**Chchd2 (Coiled-coil-helix-coiled-coil-helix domain-containing protein 2), Mus musculus (entries 1 to 182 of 364)**

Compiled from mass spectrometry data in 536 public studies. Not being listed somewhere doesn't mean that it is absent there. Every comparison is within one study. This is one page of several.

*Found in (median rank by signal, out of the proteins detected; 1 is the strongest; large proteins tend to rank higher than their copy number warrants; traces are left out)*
• orthotopic ovarian tumor | rank 70 of 930 (1 study)
• lung adenocarcinoma cells | rank 210 of 5500 (1 study)
• mast cells | rank 290 of 6600 (1 study)
• MEF cells | rank 260 of 5100 (1 study)
• CGR8 cells | rank 300 of 6000 (1 study)
• oocytes | rank 230 of 2800 (4 studies, 45 to 510)
• metaphase II oocytes | rank 190 of 1600 (1 study)
• full-grown oocytes | rank 220 of 2200 (1 study)
• germinal vesicle oocytes | rank 320 of 3800 (2 studies, 170 to 460)
• pancreatic cancer cells | rank 440 of 7100 (1 study)
• pancreatic cancer organoids | rank 480 of 5100 (1 study)
• cortical cultures | rank 230 of 1100 (1 study)
• small cell lung cancer cells | rank 560 of 5700 (1 study)
• pluripotent stem cells | rank 620 of 7000 (1 study)
• hepatoma cells | rank 760 of 8600 (1 study)
• left atrium | rank 640 of 5300 (2 studies, 340 to 940)
• intestine | rank 790 of 7600 (3 studies, 370 to 2400)
• jejunum | rank 750 of 6700 (2 studies, 670 to 830)
• immortalized macrophages | rank 410 of 1900 (1 study)
• intestinal epithelial cells | rank 800 of 7300 (1 study)
• right atrium | rank 710 of 5500 (2 studies, 360 to 1100)
• 1-cell embryo | rank 430 of 2000 (2 studies, 220 to 640)
• left ventricle | rank 740 of 4900 (3 studies, 440 to 780)
• gonadal adipose tissue | rank 850 of 6400 (1 study)
• soleus muscle | rank 640 of 3500 (8 studies, middle half 520 to 780)
• cardiac outflow tract | rank 860 of 6200 (1 study)
• stomach | rank 970 of 7700 (3 studies, 780 to 1000)
• peritoneal macrophages | rank 940 of 6800 (1 study)
• tibialis anterior muscle | rank 630 of 3000 (1 study)
• testis | rank 820 of 4800 (6 studies, 330 to 1900)
• colon (Mus musculus with Citrobacter rodentium) | rank 820 of 4700 (1 study)
• C2C12 myotubes | rank 730 of 3800 (3 studies, 270 to 1400)
• Y1 cells | rank 700 of 3400 (1 study)
• cortical neurons | rank 940 of 6000 (3 studies, 390 to 1100)
• 2-cell embryo | rank 550 of 1800 (2 studies, 450 to 640)
• hepatocytes | rank 920 of 5300 (4 studies, 490 to 3800)
• proximal colon | rank 990 of 5900 (1 study)
• primary hepatocytes | rank 900 of 4900 (2 studies, 470 to 1300)
• immortalized bone marrow-derived macrophages | rank 820 of 3900 (4 studies, 680 to 960)
• primary myoblasts | rank 930 of 5000 (2 studies, 760 to 1100)
• morula | rank 540 of 1600 (3 studies, 500 to 2000)
• skeletal muscle | rank 830 of 3700 (11 studies, middle half 610 to 1100)
• forepaw | rank 590 of 1800 (1 study)
• brown adipose tissue | rank 950 of 4600 (9 studies, middle half 780 to 1100)
• MII oocytes | rank 1000 of 5200 (3 studies, 600 to 1100)
• AML12 cells | rank 850 of 3700 (1 study)
• heart left ventricle | rank 550 of 1500 (5 studies, 320 to 930)
• prostate | rank 790 of 3100 (2 studies, 740 to 840)
• spermatogonia | rank 1200 of 7300 (1 study)
• EpH4 cells | rank 620 of 1800 (1 study)
• hematopoietic progenitor cells | rank 1200 of 6600 (1 study)
• heart | rank 860 of 3400 (33 studies, middle half 410 to 1300)
• distal colon | rank 1200 of 6000 (1 study)
• brain endothelial cells | rank 1100 of 4900 (4 studies, 920 to 1200)
• marginal zone B cells | rank 1100 of 4900 (1 study)
• splenic marginal zone B cells | rank 1100 of 4900 (1 study)
• J774A.1 cells | rank 1200 of 5900 (1 study)
• bone marrow-derived macrophages (Mus musculus with Mycobacterium avium) | rank 720 of 2100 (1 study)
• leukemia stem cells | rank 1200 of 6100 (2 studies, 990 to 1400)
• gastrocnemius muscle | rank 910 of 3400 (4 studies, 790 to 1000)
• pancreas | rank 1300 of 7000 (3 studies, 1300 to 1800)
• ileum | rank 1200 of 6100 (1 study)
• RIL-175 cells | rank 700 of 1900 (1 study)
• CT26 cells | rank 730 of 2100 (1 study)
• NIH-3T3 cells | rank 1100 of 4400 (6 studies, 710 to 2900)
• neocortex | rank 1200 of 5100 (1 study)
• 3T3-L1 adipocytes | rank 760 of 2200 (1 study)
• late 1-cell embryo | rank 1200 of 5200 (2 studies, 980 to 1400)
• 8-cell embryo | rank 610 of 1400 (3 studies, 500 to 1900)
• round spermatids | rank 1300 of 6100 (2 studies, 840 to 1700)
• embryonic stem cells | rank 1200 of 4900 (21 studies, middle half 560 to 1400)
• head | rank 1300 of 5800 (1 study)
• Renca cells | rank 510 of 920 (1 study)
• large intestine | rank 1500 of 7300 (1 study)
• splenic red pulp macrophages | rank 1400 of 6400 (1 study)
• osteoclasts | rank 1000 of 3400 (1 study)
• GT1-7 cells | rank 1100 of 3700 (1 study)
• blastocyst | rank 1100 of 4200 (5 studies, 550 to 2400)
• glomerulus | rank 1400 of 6100 (3 studies, 400 to 2600)
• skeletal muscle fibers | rank 760 of 1800 (1 study)
• liver-recruited macrophages | rank 1200 of 4600 (1 study)
• thymus | rank 1600 of 7800 (3 studies, 1500 to 2000)
• intestinal organoids | rank 1200 of 4600 (3 studies, 990 to 1900)
• pancreatic islets | rank 1300 of 5500 (5 studies, 370 to 4700)
• CD8+ T cells | rank 1400 of 6500 (9 studies, middle half 1200 to 2700)
• olfactory bulb | rank 1100 of 3600 (1 study)
• quadriceps muscle | rank 1100 of 3600 (2 studies, 970 to 1200)
• 4-cell embryo | rank 680 of 1400 (3 studies, 400 to 2100)
• late 2-cell embryo | rank 1300 of 5200 (2 studies, 1100 to 1600)
• cancer-associated fibroblasts | rank 1400 of 5500 (1 study)
• embryo | rank 1400 of 5400 (2 studies, 1000 to 1700)
• embryonic cerebral cortex | rank 1400 of 5300 (1 study)
• mammary tumor cells | rank 980 of 2800 (2 studies, 890 to 1100)
• liver | rank 1300 of 5100 (67 studies, middle half 980 to 2100)
• mIMCD-3 cells | rank 1300 of 5100 (2 studies, 280 to 2400)
• cecum | rank 1200 of 4200 (1 study)
• subcutaneous white adipose tissue | rank 1500 of 6100 (3 studies, 900 to 2600)
• kidney cortex | rank 780 of 1700 (1 study)
• flexor digitorum brevis muscle | rank 790 of 1700 (1 study)
• MIN6 cells | rank 1800 of 8300 (1 study)
• Neuro-2a cells | rank 1200 of 3500 (3 studies, 160 to 5000)
• neural retina | rank 1600 of 6200 (2 studies, 810 to 2400)
• extensor digitorum longus muscle | rank 1200 of 3400 (2 studies, 690 to 1700)
• gonadal white adipocytes | rank 1800 of 7600 (1 study)
• Ba/F3 cells | rank 1400 of 4300 (2 studies, 1000 to 1700)
• Purkinje cells | rank 1100 of 2600 (1 study)
• KP-1 cells | rank 1300 of 3600 (1 study)
• cochlea | rank 820 of 1500 (1 study)
• fibroblasts | rank 1500 of 4800 (1 study)
• KPK cells | rank 1300 of 3700 (1 study)
• BV-2 cells | rank 1100 of 2500 (3 studies, 870 to 1700)
• retinal progenitor cells | rank 1500 of 4700 (1 study)
• embryonic fibroblasts | rank 1500 of 4500 (24 studies, middle half 1000 to 2500)
• retina | rank 1200 of 3000 (12 studies, middle half 1000 to 1400)
• renal proximal tubule cells | rank 1000 of 2000 (1 study)
• Hoxb8-derived macrophages | rank 1500 of 4300 (1 study)
• lung | rank 1700 of 6000 (14 studies, middle half 1400 to 2700)
• triceps brachii muscle | rank 1000 of 2000 (1 study)
• bone marrow | rank 1800 of 6200 (3 studies, 1600 to 3100)
• bone marrow inflammatory monocytes | rank 1800 of 6700 (1 study)
• T cells | rank 1900 of 6800 (2 studies, 800 to 2900)
• colon epithelial cells | rank 1600 of 4700 (5 studies, 860 to 3000)
• spleen | rank 1900 of 7000 (10 studies, middle half 1400 to 2600)
• rectus femoris muscle | rank 1200 of 2700 (1 study)
• bEnd.3 cells | rank 1700 of 5300 (2 studies, 670 to 2700)
• neural progenitor cells | rank 1600 of 4600 (2 studies, 1200 to 2000)
• microglia | rank 1800 of 6000 (5 studies, 1500 to 4400)
• preCFU-E bone marrow progenitors | rank 1600 of 4400 (1 study)
• splenic CD4+ T cells | rank 970 of 1700 (1 study)
• γδT17 cells | rank 1800 of 6100 (1 study)
• muscle stem cells | rank 1800 of 5900 (2 studies, 1400 to 2200)
• cortex | rank 1500 of 4200 (3 studies, 1200 to 2400)
• kidney medullary cells | rank 1600 of 4200 (1 study)
• peritoneal exudate cells | rank 1700 of 4700 (1 study)
• NCU10K cells | rank 1400 of 3600 (1 study)
• neural stem cells | rank 1900 of 6000 (2 studies, 1700 to 2100)
• ovary | rank 2100 of 6900 (2 studies, 720 to 3400)
• spinal cord | rank 1800 of 5400 (2 studies, 1300 to 2300)
• tail tendon | rank 1200 of 2300 (1 study)
• Pfa1 embryonic fibroblasts | rank 1300 of 2800 (1 study)
• frontal cortex | rank 1300 of 2800 (2 studies, 970 to 1700)
• femur | rank 1600 of 3700 (2 studies, 650 to 2500)
• colon | rank 1500 of 3400 (7 studies, 930 to 2100)
• RAW264.7 cells | rank 1900 of 5300 (3 studies, 1400 to 2700)
• reprogrammed hepatocytes | rank 1600 of 3800 (1 study)
• bone marrow pro/pre-B cells | rank 1700 of 4200 (1 study)
• iKras PDAC cells | rank 1900 of 5100 (1 study)
• C2C12 myoblasts | rank 1100 of 1700 (1 study)
• kidney | rank 1800 of 4600 (18 studies, middle half 1000 to 2400)
• intestinal crypts | rank 1600 of 3800 (2 studies, 1300 to 2000)
• sublingual gland | rank 1700 of 3900 (1 study)
• lineage-negative bone marrow cells | rank 1700 of 4000 (1 study)
• spermatocytes | rank 2200 of 7000 (1 study)
• lung tumor | rank 1900 of 5000 (2 studies, 1900 to 2000)
• gastruloids | rank 2000 of 5000 (1 study)
• fetal liver HSPCs | rank 1700 of 3800 (1 study)
• adipose tissue | rank 2300 of 6500 (1 study)
• spleen T cells | rank 1600 of 3300 (1 study)
• lens | rank 1600 of 3100 (2 studies, 1500 to 1700)
• naive CD4+ T cells | rank 1600 of 3100 (1 study)
• cytotoxic T cells | rank 2300 of 6600 (5 studies, 1900 to 2700)
• cerebellum | rank 1900 of 4400 (4 studies, 930 to 3200)
• bone marrow-derived macrophages | rank 2100 of 5100 (9 studies, middle half 1200 to 3300)
• hippocampus | rank 1900 of 4300 (19 studies, middle half 1500 to 2700)
• back skin | rank 1800 of 3600 (1 study)
• CLU177 cells | rank 1900 of 4100 (1 study)
• small intestine | rank 2300 of 6000 (2 studies, 1200 to 3500)
• MPC3 cells | rank 1500 of 2500 (1 study)
• submandibular gland | rank 1900 of 3900 (1 study)
• IMG microglial cells | rank 2700 of 7700 (2 studies, 1900 to 3500)
• Paneth cells | rank 2100 of 4600 (1 study)
• glomeruli | rank 3100 of 9700 (1 study)
• gastric epithelial cells | rank 2100 of 4400 (1 study)
• pelvis | rank 2500 of 6100 (1 study)
• alveolar type 2 cells | rank 2000 of 3700 (1 study)
• bone marrow-derived dendritic cells | rank 1800 of 3200 (1 study)
• muscle satellite cells | rank 1700 of 2700 (1 study)
• brainstem | rank 2300 of 5000 (2 studies, 1500 to 3100)
• prefrontal cortex | rank 2300 of 5100 (3 studies, 2000 to 3200)
• corpus callosum | rank 2400 of 5100 (2 studies, 2300 to 2400)
• CD4+ T cells | rank 2700 of 6600 (6 studies, 970 to 4500)
• brain | rank 2500 of 5800 (22 studies, middle half 1700 to 3100)